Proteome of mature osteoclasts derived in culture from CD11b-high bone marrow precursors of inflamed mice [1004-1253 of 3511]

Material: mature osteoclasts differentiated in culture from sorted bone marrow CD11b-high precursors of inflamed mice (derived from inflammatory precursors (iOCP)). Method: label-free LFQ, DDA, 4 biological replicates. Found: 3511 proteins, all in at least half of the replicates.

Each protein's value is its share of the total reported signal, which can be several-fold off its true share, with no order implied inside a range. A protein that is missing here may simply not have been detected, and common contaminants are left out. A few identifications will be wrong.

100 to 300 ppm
Gene,Accession,Protein name
Abcc1,O35379,Multidrug resistance-associated protein 1
Abcf1,Q6P542,ATP-binding cassette sub-family F member 1
Acap2,Q6ZQK5,"Arf-GAP with coiled-coil, ANK repeat and PH domain-containing protein 2"
Actl6a,Q9Z2N8,Actin-like protein 6A
Agpat4,Q8K4X7,1-acyl-sn-glycerol-3-phosphate acyltransferase delta
Aldh16a1,Q571I9,Aldehyde dehydrogenase family 16 member A1
Apex1,P28352,DNA repair nuclease/redox regulator APEX1
Atp13a1,Q9EPE9,Endoplasmic reticulum transmembrane helix translocase
B4galt1,P15535,"Beta-1,4-galactosyltransferase 1"
Cers2,Q924Z4,Ceramide synthase 2
Cmas,Q99KK2,N-acylneuraminate cytidylyltransferase
Csrp1,P97315,Cysteine and glycine-rich protein 1
Dctn1,O08788,Dynactin subunit 1
Dctn2,Q99KJ8,Dynactin subunit 2
Ddx1,Q91VR5,ATP-dependent RNA helicase DDX1
Dnajc3,Q91YW3,DnaJ homolog subfamily C member 3
Eif3f,Q9DCH4,Eukaryotic translation initiation factor 3 subunit F
Emd,O08579,Emerin
Fabp5,Q05816,Fatty acid-binding protein 5
Flii,Q9JJ28,Protein flightless-1 homolog
Ghitm,Q91VC9,Growth hormone-inducible transmembrane protein
Gstm1,P10649,Glutathione S-transferase Mu 1
Hp1bp3,Q3TEA8,Heterochromatin protein 1-binding protein 3
Hsd17b11,Q9EQ06,Estradiol 17-beta-dehydrogenase 11
Ivd,Q9JHI5,"Isovaleryl-CoA dehydrogenase, mitochondrial"
Larp1,Q6ZQ58,La-related protein 1
Lgmn,O89017,Legumain
Mlec,Q6ZQI3,Malectin
Mrps35,Q8BJZ4,Small ribosomal subunit protein mS35
Mtarc2,Q922Q1,Mitochondrial amidoxime reducing component 2
Myo18a,Q9JMH9,Unconventional myosin-XVIIIa
Ndufb8,Q9D6J5,"NADH dehydrogenase [ubiquinone] 1 beta subcomplex subunit 8, mitochondrial"
Nfu1,Q9QZ23,"NFU1 iron-sulfur cluster scaffold homolog, mitochondrial"
Nme1,P15532,Nucleoside diphosphate kinase A
Nnt,Q61941,"NAD(P) transhydrogenase, mitochondrial"
Nup153,E9Q3G8,Nuclear pore complex protein Nup153
Nup93,Q8BJ71,Nuclear pore complex protein Nup93
Pabpc4,Q6PHQ9,Polyadenylate-binding protein
Pcyox1,Q9CQF9,Prenylcysteine oxidase 1
Pmpcb,Q9CXT8,Mitochondrial-processing peptidase subunit beta
Polr2b,Q8CFI7,DNA-directed RNA polymerase II subunit RPB2
Psmb3,Q9R1P1,Proteasome subunit beta type-3
Psmb7,P70195,Proteasome subunit beta type-7
Psmd14,O35593,26S proteasome non-ATPase regulatory subunit 14
Rgs10,Q9CQE5,Regulator of G-protein signaling 10
Sec63,Q8VHE0,Translocation protein SEC63 homolog
Serpinb6,Q60854,Serpin B6
Smu1,Q3UKJ7,WD40 repeat-containing protein SMU1
Snx5,Q9D8U8,Sorting nexin-5
Srm,Q64674,Spermidine synthase
Srrt,Q99MR6,Serrate RNA effector molecule homolog
Tbca,P48428,Tubulin-specific chaperone A
Tmem43,Q9DBS1,Transmembrane protein 43
Top2a,Q01320,DNA topoisomerase 2-alpha
Tpm3,P21107,Tropomyosin alpha-3 chain
Tsfm,Q9CZR8,"Elongation factor Ts, mitochondrial"
Txndc12,Q9CQU0,Thioredoxin domain-containing protein 12
Vps26a,P40336,Vacuolar protein sorting-associated protein 26A
Zmpste24,Q80W54,CAAX prenyl protease 1 homolog

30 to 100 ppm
Gene,Protein id,Protein name
Abcb7,Q61102,"Iron-sulfur clusters transporter ABCB7, mitochondrial"
Acad9,Q8JZN5,"Complex I assembly factor ACAD9, mitochondrial"
Acbd3,Q8BMP6,Golgi resident protein GCP60
Adh5,P28474,Alcohol dehydrogenase class-3
Adrm1,Q9JKV1,Proteasomal ubiquitin receptor ADRM1
Afg2a,Q3UMC0,ATPase family gene 2 protein homolog A
Ahnak2,E9PYB0,
Aldoc,P05063,Fructose-bisphosphate aldolase C
Anp32a,O35381,Acidic leucine-rich nuclear phosphoprotein 32 family member A
Anp32b,Q9EST5,Acidic leucine-rich nuclear phosphoprotein 32 family member B
Anxa6,P14824,Annexin A6
Ap2a1,P17426,AP-2 complex subunit alpha-1
Apbb1ip,Q8R5A3,Amyloid beta A4 precursor protein-binding family B member 1-interacting protein
Apool,Q78IK4,MICOS complex subunit Mic27
Arhgap1,Q5FWK3,Rho GTPase-activating protein 1
Arhgef1,Q61210,Rho guanine nucleotide exchange factor 1
Arl8a,Q8VEH3,ADP-ribosylation factor-like protein 8A
Asns,Q61024,Asparagine synthetase [glutamine-hydrolyzing]
Atad1,Q9D5T0,Outer mitochondrial transmembrane helix translocase
Atp5mj,P56379,"ATP synthase F(0) complex subunit j, mitochondrial"
Atp6ap2,Q9CYN9,Renin receptor
Blvra,Q9CY64,Biliverdin reductase A
Bub3,Q9WVA3,Mitotic checkpoint protein BUB3
C1qbp,O35658,"Complement component 1 Q subcomponent-binding protein, mitochondrial"
C9orf72,Q6DFW0,Guanine nucleotide exchange factor C9orf72 homolog
Camk2d,Q6PHZ2,Calcium/calmodulin-dependent protein kinase type II subunit delta
Cd63,P41731,CD63 antigen
Cdk1,P11440,Cyclin-dependent kinase 1
Chchd2,Q9D1L0,Coiled-coil-helix-coiled-coil-helix domain-containing protein 2
Clint1,Q99KN9,Clathrin interactor 1
Clybl,Q8R4N0,"Citramalyl-CoA lyase, mitochondrial"
Coa3,Q9D2R6,"Cytochrome c oxidase assembly factor 3 homolog, mitochondrial"
Coq9,Q8K1Z0,"Ubiquinone biosynthesis protein COQ9, mitochondrial"
Coro7,Q9D2V7,Coronin-7
Creg1,O88668,Protein CREG1
Ctsc,P97821,Dipeptidyl peptidase 1
Ddx46,Q569Z5,Probable ATP-dependent RNA helicase DDX46
Ddx6,P54823,Probable ATP-dependent RNA helicase DDX6
Dhrs1,Q99L04,Dehydrogenase/reductase SDR family member 1
Dnaja2,Q9QYJ0,DnaJ homolog subfamily A member 2
Dnm1l,Q8K1M6,Dynamin-1-like protein
Dnm2,P39054,Dynamin-2
Dnmt3a,O88508,DNA (cytosine-5)-methyltransferase 3A
Dock10,Q8BZN6,Dedicator of cytokinesis protein 10
Dock8,Q8C147,Dedicator of cytokinesis protein 8
Dync1i2,O88487,Cytoplasmic dynein 1 intermediate chain 2
Eef1e1,Q9D1M4,Eukaryotic translation elongation factor 1 epsilon-1
Eif1a/Eif1ax,Q60872,Eukaryotic translation initiation factor 1A
Eif4g2,Q62448,Eukaryotic translation initiation factor 4 gamma 2
Emb,P21995,Embigin
Ephx2,P34914,Bifunctional epoxide hydrolase 2
Ewsr1,Q61545,RNA-binding protein EWS
Ezr,P26040,Ezrin
Faf2,Q3TDN2,FAS-associated factor 2
Fam162a,Q9D6U8,Protein FAM162A
Fdxr,Q61578,"NADPH:adrenodoxin oxidoreductase, mitochondrial"
Fkbp8,O35465,Peptidyl-prolyl cis-trans isomerase FKBP8
Fmnl1,Q9JL26,Formin-like protein 1
Fubp3,Q3TIX6,Far upstream element (FUSE) binding protein 3
Galnt7,Q80VA0,N-acetylgalactosaminyltransferase 7
Get3,O54984,ATPase GET3
Glrx3,Q9CQM9,Glutaredoxin-3
Gm20431,E9PY39,Predicted gene 20431
Gmfb,Q9CQI3,Glia maturation factor beta
Gnaq,P21279,Guanine nucleotide-binding protein G(q) subunit alpha
Gnpda1,O88958,Glucosamine-6-phosphate deaminase 1
Grb2,Q60631,Growth factor receptor-bound protein 2
Hccs,P53702,Holocytochrome c-type synthase
Hdac1,O09106,Histone deacetylase 1
Heatr1,G3X9B1,HEAT repeat-containing protein 1
Hk2,O08528,Hexokinase-2
Hmga1,P17095,High mobility group protein HMG-I/HMG-Y
Hmgcl,P38060,"Hydroxymethylglutaryl-CoA lyase, mitochondrial"
Hmox1,P14901,Heme oxygenase 1
Hnrnph2,P70333,Heterogeneous nuclear ribonucleoprotein H2
Hnrnpll,Q921F4,Heterogeneous nuclear ribonucleoprotein L-like
Hnrnpr,Q8VHM5,Heterogeneous nuclear ribonucleoprotein Q
Ifi207,E9Q3L4,Interferon activated gene 207
Ilk,O55222,Scaffold protein ILK
Ino80,Q6ZPV2,Chromatin-remodeling ATPase INO80
Inpp5d,Q9ES52,"Phosphatidylinositol 3,4,5-trisphosphate 5-phosphatase 1"
Itsn2,Q9Z0R6,Intersectin-2
Lta4h,P24527,Leukotriene A-4 hydrolase
Lyar,Q08288,Cell growth-regulating nucleolar protein
Lyn,P25911,Tyrosine-protein kinase Lyn
Map2k2,Q63932,Dual specificity mitogen-activated protein kinase kinase 2
Map2k3,O09110,Dual specificity mitogen-activated protein kinase kinase 3
Mapre2,Q8R001,Microtubule-associated protein RP/EB family member 2
Marcksl1,P28667,MARCKS-related protein
Mat2a,Q3THS6,S-adenosylmethionine synthase isoform type-2
Mgst3,Q9CPU4,"Glutathione S-transferase 3, mitochondrial"
Mrpl37,Q921S7,Large ribosomal subunit protein mL37
Mrpl40,Q9Z2Q5,Large ribosomal subunit protein mL40
Mrps2,Q924T2,Small ribosomal subunit protein uS2m
Mrps27,Q8BK72,Small ribosomal subunit protein mS27
Mrps30,Q9D0G0,Large ribosomal subunit protein mL65
Mrps34,Q9JIK9,Small ribosomal subunit protein mS34
Mrps9,Q9D7N3,Small ribosomal subunit protein uS9m
Msi2,Q920Q6,RNA-binding protein Musashi homolog 2
Mtap,Q9CQ65,S-methyl-5'-thioadenosine phosphorylase
Mtx1,P47802,Metaxin-1
Mydgf,Q9CPT4,Myeloid-derived growth factor
Naa15,Q80UM3,"N-alpha-acetyltransferase 15, NatA auxiliary subunit"
Naa50,Q6PGB6,N-alpha-acetyltransferase 50
Nampt,Q99KQ4,Nicotinamide phosphoribosyltransferase
Ndufa11,Q9D8B4,NADH dehydrogenase [ubiquinone] 1 alpha subcomplex subunit 11
Ndufa2,Q9CQ75,NADH dehydrogenase [ubiquinone] 1 alpha subcomplex subunit 2
Ndufb3,Q9CQZ6,NADH dehydrogenase [ubiquinone] 1 beta subcomplex subunit 3
Ndufs5,Q99LY9,NADH dehydrogenase [ubiquinone] iron-sulfur protein 5
Ndufs7,Q9DC70,"NADH dehydrogenase [ubiquinone] iron-sulfur protein 7, mitochondrial"
Nfatc1,O88942,"Nuclear factor of activated T-cells, cytoplasmic 1"
Nifk,Q91VE6,MKI67 FHA domain-interacting nucleolar phosphoprotein
Nipsnap2,O55126,Protein NipSnap homolog 2
Npc1,O35604,NPC intracellular cholesterol transporter 1
Nub1,P54729,NEDD8 ultimate buster 1
Nucks1,Q80XU3,Nuclear ubiquitous casein and cyclin-dependent kinase substrate 1
Nup155,Q99P88,Nuclear pore complex protein Nup155
Nup214,Q80U93,Nuclear pore complex protein Nup214
Nup98,Q6PFD9,Nuclear pore complex protein Nup98-Nup96
Ola1,Q9CZ30,Obg-like ATPase 1
P4ha1,Q60715,Prolyl 4-hydroxylase subunit alpha-1
Parp1,P11103,Poly [ADP-ribose] polymerase 1
Pcca,Q91ZA3,"Propionyl-CoA carboxylase alpha chain, mitochondrial"
Pdcd11,Q6NS46,Protein RRP5 homolog
Pfkl,P12382,"ATP-dependent 6-phosphofructokinase, liver type"
Pi4k2a,Q2TBE6,Phosphatidylinositol 4-kinase type 2-alpha
Plcg2,Q8CIH5,"1-phosphatidylinositol 4,5-bisphosphate phosphodiesterase gamma-2"
Plod3,Q9R0E1,Multifunctional procollagen lysine hydroxylase and glycosyltransferase LH3
Plrg1,Q922V4,Pleiotropic regulator 1
Pnkp,Q9JLV6,Bifunctional polynucleotide phosphatase/kinase
Pnn,O35691,Pinin
Ppid,Q9CR16,Peptidyl-prolyl cis-trans isomerase D
Ppif,Q99KR7,"Peptidyl-prolyl cis-trans isomerase F, mitochondrial"
Ppm1h,Q3UYC0,Protein phosphatase 1H
Ppp2r2a,Q6P1F6,Serine/threonine-protein phosphatase 2A 55 kDa regulatory subunit B alpha isoform
Prkar1a,Q9DBC7,cAMP-dependent protein kinase type I-alpha regulatory subunit
Prrc2c,Q3TLH4,Protein PRRC2C
Psma4,Q9R1P0,Proteasome subunit alpha type-4
Psmd8,Q9CX56,26S proteasome non-ATPase regulatory subunit 8
Psme2,P97372,Proteasome activator complex subunit 2
Ptcd3,Q14C51,Small ribosomal subunit protein mS39
Ptrh2,Q8R2Y8,"Peptidyl-tRNA hydrolase 2, mitochondrial"
Rab31,Q921E2,Ras-related protein Rab-31
Rbbp4,Q60972,Histone-binding protein RBBP4
Rbm39,Q8VH51,RNA-binding protein 39
Sar1b,Q9CQC9,Small COPII coat GTPase SAR1B
Scamp2,Q9ERN0,Secretory carrier-associated membrane protein 2
Scamp3,O35609,Secretory carrier-associated membrane protein 3
Scfd1,Q8BRF7,Sec1 family domain-containing protein 1
Sec13,Q9D1M0,Protein SEC13 homolog
Sec62,Q8BU14,Translocation protein SEC62
Sf3a3,Q9D554,Splicing factor 3A subunit 3
Sgta,Q8BJU0,Small glutamine-rich tetratricopeptide repeat-containing protein alpha
Sh3kbp1,Q8R550,SH3 domain-containing kinase-binding protein 1
Slc25a24,Q8BMD8,Mitochondrial adenyl nucleotide antiporter SLC25A24
Slirp,Q9D8T7,"SRA stem-loop-interacting RNA-binding protein, mitochondrial"
Smc1a,Q9CU62,Structural maintenance of chromosomes protein 1A
Smc3,Q9CW03,Structural maintenance of chromosomes protein 3
Snrpa,Q62189,U1 small nuclear ribonucleoprotein A
Snx1,Q9WV80,Sorting nexin-1
Spcs1,Q9D958,Signal peptidase complex subunit 1
Spcs3,Q6ZWQ7,Signal peptidase complex subunit 3
Spr,Q64105,Sepiapterin reductase
Sptan1,P16546,"Spectrin alpha chain, non-erythrocytic 1"
Sptbn1,Q62261,"Spectrin beta chain, non-erythrocytic 1"
Srp72,F8VQC1,Signal recognition particle subunit SRP72
Ssr1,Q9CY50,Translocon-associated protein subunit alpha
Steap3,Q8CI59,Metalloreductase STEAP3
Stt3b,Q3TDQ1,Dolichyl-diphosphooligosaccharide--protein glycosyltransferase subunit STT3B
Stx12,Q9ER00,Syntaxin-12
Sumo2,P61957,Small ubiquitin-related modifier 2
Tap1,P21958,Antigen peptide transporter 1
Tap2,P36371,Antigen peptide transporter 2
Tbrg4,Q91YM4,FAST kinase domain-containing protein 4
Tcof1,O08784,Treacle protein
Tmco1,Q921L3,Calcium load-activated calcium channel
Tmed2,Q9R0Q3,Transmembrane emp24 domain-containing protein 2
Tmx1,Q8VBT0,Thioredoxin-related transmembrane protein 1
Tmx3,Q8BXZ1,Protein disulfide-isomerase TMX3
Ubr4,A2AN08,E3 ubiquitin-protein ligase UBR4
Ubtf,P25976,Nucleolar transcription factor 1
Ubxn1,Q922Y1,UBX domain-containing protein 1
Vti1b,O88384,Vesicle transport through interaction with t-SNAREs homolog 1B
Was,P70315,Actin nucleation-promoting factor WAS
Wasf2,Q8BH43,Actin-binding protein WASF2
Wdr5,P61965,WD repeat-containing protein 5
Wipf1,Q8K1I7,WAS/WASL-interacting protein family member 1
Xpnpep1,Q6P1B1,Xaa-Pro aminopeptidase 1
Xpo1,Q6P5F9,Exportin-1
Xrn2,Q9DBR1,5'-3' exoribonuclease 2
Ythdf3,Q8BYK6,YTH domain-containing family protein 3